Protein dpy-30 homolog (DPY30) in Homo sapiens (entries 1 to 203 of 609)

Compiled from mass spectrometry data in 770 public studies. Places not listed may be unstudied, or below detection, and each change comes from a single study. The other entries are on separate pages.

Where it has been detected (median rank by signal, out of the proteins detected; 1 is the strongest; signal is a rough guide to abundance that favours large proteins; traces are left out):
* SK-N-BE(2)-C cells: rank 180 of 4700 (1 study)
* Huh7 xenograft tumor (Homo sapiens with Mus musculus): rank 190 of 4400 (1 study)
* Huh7 cells (Homo sapiens with Dengue virus): rank 130 of 1800 (1 study)
* Huh7 cells (Homo sapiens with Zika virus): rank 170 of 1800 (1 study)
* NIH:OVCAR-3 cells: rank 380 of 4900 (1 study)
* CaOV3 cells: rank 390 of 5000 (1 study)
* H9 embryonic stem cells: rank 390 of 4600 (1 study)
* mobilized peripheral blood CD34+ cells: rank 560 of 8300 (1 study)
* cortical neurons: rank 300 of 2200 (1 study)
* SK-BR-3 cells: rank 450 of 4500 (2 studies, 280 to 610)
* ES-2 cells: rank 460 of 4800 (1 study)
* Huh7 cells (Homo sapiens with Poliovirus): rank 280 of 1800 (1 study)
* leukemic stem/progenitor cells: rank 630 of 7800 (1 study)
* induced hepatocytes: rank 550 of 5900 (1 study)
* NT2 cells: rank 560 of 6100 (2 studies)
* A549-ACE2 cells (Homo sapiens with Severe acute respiratory syndrome-related coronavirus): rank 590 of 5700 (1 study)
* EBC-1 cells: rank 560 of 5000 (2 studies, 520 to 600)
* IGROV1 cells: rank 590 of 5200 (1 study)
* HD-MB03 cells: rank 540 of 4300 (2 studies, 360 to 730)
* SW480 cells: rank 810 of 8500 (3 studies, 500 to 1300)
* KURAMOCHI cells: rank 630 of 5100 (1 study)
* LP-1 cells: rank 800 of 8100 (1 study)
* A549-ACE2 cells: rank 680 of 5400 (2 studies, 470 to 880)
* OVSAHO cells: rank 660 of 5000 (1 study)
* A549-ACE2 cells (Homo sapiens with Severe acute respiratory syndrome coronavirus 2): rank 690 of 5400 (2 studies, 490 to 890)
* HEK293T cells (Homo sapiens with Severe acute respiratory syndrome coronavirus 2): rank 710 of 5200 (1 study)
* neural stem cells: rank 910 of 8400 (2 studies, 320 to 1500)
* OPM-2 cells: rank 900 of 8100 (1 study)
* T24 cells: rank 780 of 6100 (2 studies, 59 to 1500)
* H460 cells: rank 690 of 4800 (2 studies, 420 to 970)
* iPSC-derived cardiomyocyte differentiation culture: rank 670 of 4400 (1 study)
* memory T cells: rank 760 of 5500 (1 study)
* iPSC-derived dopaminergic neurons: rank 1000 of 8800 (1 study)
* lymphoma cell lines: rank 1000 of 9100 (1 study)
* KGN cells: rank 700 of 4200 (2 studies, 420 to 990)
* medulloblastoma tumor: rank 980 of 8300 (1 study)
* HSC-6 cells: rank 620 of 3200 (1 study)
* SK-N-BE(2) cells: rank 890 of 6600 (2 studies, 580 to 1200)
* induced pluripotent stem cells: rank 930 of 7000 (14 studies, middle half 800 to 1200)
* HEL92.1.7 cells: rank 870 of 5800 (1 study)
* melanoma tumor: rank 600 of 2700 (1 study)
* MKL-1 cells (Homo sapiens with Merkel cell polyomavirus): rank 720 of 3900 (1 study)
* glioblastoma primary cells: rank 660 of 3200 (1 study)
* PC-3 cells: rank 1000 of 7500 (5 studies, 540 to 3100)
* SK-OV-3 cells: rank 650 of 2900 (3 studies, 240 to 1400)
* RPE1 cells: rank 660 of 3000 (3 studies, 260 to 990)
* T-ALL cells: rank 1100 of 7500 (1 study)
* colon organoids: rank 860 of 4800 (2 studies, 500 to 1200)
* OVCAR-3 cells: rank 1100 of 7300 (3 studies, 520 to 2000)
* HK-2 cells: rank 840 of 4600 (2 studies, 830 to 860)
* pancreas: rank 980 of 6200 (3 studies, 810 to 3000)
* medulloblastoma: rank 1100 of 7700 (2 studies, 950 to 1200)
* OSU-CLL cells: rank 360 of 840 (1 study)
* 786-O cells: rank 510 of 1600 (1 study)
* epidermis: rank 660 of 2600 (1 study)
* Huh7 cells: rank 1100 of 6700 (8 studies, middle half 780 to 1500)
* lung adenocarcinoma cells: rank 1100 of 7100 (2 studies, 550 to 1600)
* stem cell-derived islets: rank 880 of 4700 (1 study)
* SeAx cells: rank 770 of 3500 (1 study)
* ACH-3P cells: rank 670 of 2600 (1 study)
* SET-2 cells: rank 1000 of 5900 (1 study)
* PEO1 cells: rank 1100 of 6300 (1 study)
* SCC-25 cells: rank 770 of 3300 (1 study)
* naive T cells: rank 990 of 5400 (1 study)
* Ewing sarcoma cells: rank 1200 of 7300 (1 study)
* NT2-D1 cells: rank 940 of 4800 (1 study)
* HL-60 cells: rank 1000 of 5400 (3 studies, 880 to 1800)
* inner foreskin: rank 330 of 580 (1 study)
* 2102Ep cells: rank 780 of 3200 (1 study)
* keratinocytes: rank 870 of 4000 (3 studies, 690 to 1700)
* epithelial cells: rank 740 of 2900 (1 study)
* brainstem organoids: rank 770 of 3000 (1 study)
* outer foreskin: rank 340 of 600 (1 study)
* MelJuSo cells: rank 1000 of 5000 (2 studies, 410 to 1600)
* JeKo-1 cells: rank 1100 of 5500 (1 study)
* H1975 cells: rank 780 of 3000 (1 study)
* Caki-1 cells: rank 600 of 1700 (2 studies, 220 to 970)
* HEL cells: rank 1100 of 5500 (1 study)
* colorectal adenoma: rank 1000 of 5200 (2 studies, 920 to 1200)
* PANC-1 and stellate cell co-culture: rank 680 of 2200 (1 study)
* WaGa cells (Homo sapiens with Merkel cell polyomavirus): rank 950 of 4200 (1 study)
* pancreatic islets: rank 1100 of 5200 (2 studies, 980 to 1200)
* intestinal epithelial cell monolayers: rank 1100 of 5500 (1 study)
* QBI-293 cells: rank 1300 of 7000 (1 study)
* AMO-1 cells: rank 950 of 3900 (2 studies, 780 to 1100)
* MD55A3 cells: rank 1300 of 7700 (1 study)
* PeTa cells: rank 920 of 3700 (1 study)
* A375 cells: rank 1100 of 5100 (10 studies, middle half 950 to 1600)
* colorectal tumor: rank 1200 of 6600 (2 studies, 1100 to 1400)
* EOL-1 cells: rank 1200 of 5900 (1 study)
* AML blasts: rank 1100 of 5000 (1 study)
* neural progenitor cells: rank 1100 of 4700 (4 studies, 450 to 2700)
* induced regulatory T cells: rank 930 of 3500 (1 study)
* 2-cell embryo: rank 1200 of 6100 (1 study)
* KG-1 cells: rank 1200 of 6000 (1 study)
* KG-1a cells: rank 1200 of 6000 (1 study)
* LUHMES cells: rank 1100 of 4700 (2 studies, 1100 to 1200)
* iPS cells: rank 1000 of 3800 (4 studies, 950 to 1600)
* frontal lobe: rank 890 of 3000 (1 study)
* activated CD4+ T cells: rank 960 of 3400 (1 study)
* SCaBER cells: rank 1200 of 5400 (1 study)
* iPSC-derived cardiomyocytes: rank 1300 of 6200 (5 studies, 350 to 2900)
* HCC1937 cells: rank 1100 of 4100 (1 study)
* peripheral blood AML blasts: rank 1300 of 5500 (1 study)
* OVCAR-8 cells: rank 1300 of 6000 (1 study)
* MDA-MB-415 cells: rank 1100 of 4000 (1 study)
* NB4 cells: rank 1200 of 4900 (2 studies)
* OCI-AML3 cells: rank 1100 of 4500 (2 studies, 620 to 1700)
* A549 cells (Homo sapiens with Human adenovirus C serotype 5): rank 1300 of 5600 (1 study)
* pancreatic stellate cells: rank 1100 of 4200 (1 study)
* HaCaT cells: rank 990 of 3200 (6 studies, 560 to 3000)
* MCF-7 cells: rank 1100 of 4200 (21 studies, middle half 810 to 1700)
* RPMI-8226 cells: rank 1400 of 6200 (2 studies, 860 to 1900)
* HEK293A cells: rank 1200 of 4400 (1 study)
* PLB-985 cells: rank 1400 of 5900 (1 study)
* iPSC-derived macrophages: rank 1700 of 9100 (1 study)
* embryonic stem cells: rank 1500 of 7100 (6 studies, 560 to 5600)
* THP-1 cells (Homo sapiens with Semliki Forest virus): rank 1300 of 4900 (1 study)
* MOLM-13 cells: rank 1600 of 7600 (2 studies, 1500 to 1700)
* germinal vesicle oocytes: rank 1400 of 6000 (1 study)
* HFF-1 cells: rank 1500 of 7200 (2 studies, 1400 to 1700)
* HT-29 cells: rank 1600 of 7500 (5 studies, 1200 to 4400)
* duodenum: rank 710 of 1500 (1 study)
* SK-N-BE(2) cells (Homo sapiens with Human alphaherpesvirus 3): rank 1400 of 5600 (1 study)
* ovarian tumor: rank 1600 of 7300 (3 studies, 960 to 2500)
* ML-2 cells: rank 1400 of 5800 (1 study)
* SH-SY5Y cells: rank 1600 of 7300 (10 studies, middle half 1400 to 3200)
* BeWo b30 cells: rank 1200 of 4000 (1 study)
* MCF10A cells: rank 1500 of 6300 (5 studies, 1200 to 1900)
* neural stem cell spheroids: rank 960 of 2600 (1 study)
* H4 cells: rank 1300 of 5100 (1 study)
* RD cells: rank 1600 of 7700 (2 studies, 1600 to 1700)
* HEK293T cells: rank 1400 of 5600 (28 studies, middle half 770 to 2000)
* iPSC-derived neurons: rank 1500 of 6600 (3 studies, 530 to 5600)
* transplanted colon organoids: rank 1300 of 4700 (1 study)
* colon mucosa: rank 1100 of 3100 (2 studies, 980 to 1100)
* peripheral blood leukemia cells: rank 1400 of 5600 (3 studies, 760 to 1400)
* RS4;11 cells: rank 1500 of 5800 (1 study)
* neural retina: rank 550 of 810 (1 study)
* HEK293 cells: rank 1500 of 5700 (32 studies, middle half 740 to 2100)
* circulating osteoprogenitor cells: rank 1000 of 2900 (1 study)
* PL-21 cells: rank 1500 of 5700 (1 study)
* jejunal enterocytes: rank 1500 of 6200 (1 study)
* MO3.13 cells: rank 740 of 1400 (2 studies, 260 to 1200)
* head and neck squamous cell carcinoma tumor: rank 1900 of 9200 (1 study)
* DLD-1 cells: rank 1300 of 4200 (6 studies, 880 to 1600)
* H226 cells: rank 1100 of 3100 (1 study)
* Panc-1 cells: rank 1400 of 5300 (7 studies, 660 to 2400)
* MM6 cells: rank 1500 of 5900 (1 study)
* bone marrow mesenchymal progenitor cells: rank 1200 of 3500 (1 study)
* Mono-Mac-6 cells: rank 1500 of 6000 (1 study)
* SIG-M5 cells: rank 1500 of 5800 (1 study)
* ME-1 cells: rank 1500 of 5800 (1 study)
* A431 cells: rank 1400 of 5200 (2 studies, 730 to 2200)
* thymus: rank 1100 of 3100 (1 study)
* A2780 cells: rank 1600 of 6100 (4 studies, 430 to 2800)
* OCI-AML5 cells: rank 1500 of 5900 (1 study)
* H1944 cells: rank 1000 of 2700 (1 study)
* naive pluripotent stem cells: rank 1300 of 4300 (1 study)
* NCI-H1650 cells: rank 1200 of 3300 (1 study)
* U937 cells: rank 1500 of 5400 (6 studies, 250 to 3800)
* adipose-derived stem cells: rank 1100 of 3100 (1 study)
* blood neutrophils: rank 1300 of 4000 (3 studies, 970 to 2700)
* skin organoid epidermis: rank 1700 of 7100 (1 study)
* neutrophils: rank 1300 of 3800 (2 studies, 1200 to 1400)
* cardiac organoids: rank 1500 of 5200 (2 studies, 1300 to 1700)
* CD8+ T cells: rank 1100 of 2600 (1 study)
* exocrine pancreas: rank 1600 of 5800 (2 studies, 1300 to 1900)
* cultured cancer cells: rank 1900 of 8300 (1 study)
* internal thoracic artery endothelial cells: rank 1100 of 3000 (1 study)
* colon goblet cells: rank 1700 of 6800 (1 study)
* SD-1 cells: rank 1600 of 5700 (1 study)
* HMEC-1 cells: rank 1200 of 3300 (1 study)
* differentiated SH-SY5Y cells: rank 760 of 1300 (1 study)
* epidermis of skin equivalent: rank 1300 of 3700 (1 study)
* NCI-H23 cells: rank 1600 of 6100 (2 studies)
* WM-266-4 cells: rank 1000 of 2500 (1 study)
* Kasumi-1 cells: rank 1500 of 5200 (2 studies, 1400 to 1600)
* U1 cells (Homo sapiens with Human immunodeficiency virus 1): rank 1700 of 6400 (1 study)
* HFF-1 cells (Homo sapiens with Human betaherpesvirus 5): rank 1500 of 5100 (1 study)
* BJ fibroblasts: rank 1100 of 2500 (1 study)
* iPSC-derived myoblasts: rank 1600 of 5700 (1 study)
* synovial fibroblasts: rank 1400 of 4100 (2 studies, 860 to 1900)
* NCI-H660 cells: rank 2100 of 9500 (1 study)
* Jurkat cells: rank 1700 of 6500 (11 studies, middle half 1200 to 2200)
* U2OS cells: rank 1500 of 5200 (12 studies, middle half 1300 to 2300)
* 293T cells: rank 1200 of 3200 (1 study)
* SKM-1 cells: rank 1700 of 6000 (1 study)
* Merkel cell carcinoma xenograft tumor (Homo sapiens with Mus musculus): rank 2200 of 11000 (1 study)
* WPMY-1 cells: rank 1200 of 3100 (1 study)
* AGS cells: rank 1600 of 5300 (3 studies, 1600 to 1800)
* Ramos cells: rank 1600 of 5500 (4 studies, 1000 to 3400)
* thyroid gland: rank 1200 of 2800 (2 studies, 890 to 1400)
* CD34+ bone marrow cells: rank 1400 of 4100 (1 study)
* gingiva: rank 840 of 1400 (1 study)
* MV4-11 cells: rank 1800 of 6300 (6 studies, 600 to 3000)
* lymphoblastoid cells: rank 1100 of 2700 (1 study)
* HepG2 cells: rank 1800 of 6700 (13 studies, middle half 1300 to 2300)
* skin: rank 1500 of 4300 (4 studies, 1100 to 3300)
* THP-1 cells: rank 1600 of 5100 (7 studies, 600 to 1900)
* LNCaP cells: rank 1800 of 6300 (3 studies, 810 to 2600)
* 1321N1 cells: rank 2300 of 11000 (1 study)
* pluripotent stem cells: rank 1700 of 5600 (1 study)